**CHLRE_15g641200v5 – Mitochondrial substrate carrier protein, Chlamydomonas reinhardtii**

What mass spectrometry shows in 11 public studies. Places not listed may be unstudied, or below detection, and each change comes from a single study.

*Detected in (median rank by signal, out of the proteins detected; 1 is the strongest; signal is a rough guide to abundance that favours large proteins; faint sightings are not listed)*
  cultured cells: #660 of 3100 (8 studies, middle half 590 to 810)

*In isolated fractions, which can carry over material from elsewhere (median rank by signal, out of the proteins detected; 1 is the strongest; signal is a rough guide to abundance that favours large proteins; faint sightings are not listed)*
  cultured cells, thylakoid membranes: #82 of 1300 (1 study)
  cultured cells, mitochondria: #70 of 600 (1 study)
  cultured cells, thylakoids: #300 of 2200 (1 study)
  cultured cells, membranes: #340 of 1800 (1 study)